**LOC100782692, Ribonuclease, Glycine max**

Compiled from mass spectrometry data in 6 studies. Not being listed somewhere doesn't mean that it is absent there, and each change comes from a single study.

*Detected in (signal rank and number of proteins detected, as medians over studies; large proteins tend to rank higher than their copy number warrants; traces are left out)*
  alternative protein food [no. 280 of 4300 (1 study)]
  radicle [no. 640 of 3100 (1 study)]
  miso (microbial community with Glycine max) [no. 530 of 1200 (1 study)]
  tofu [no. 810 of 1300 (1 study)]
  root [no. 2000 of 5500 (1 study)]
  seed [no. 2300 of 3500 (1 study)]
  leaf [no. 4300 of 7200 (1 study)]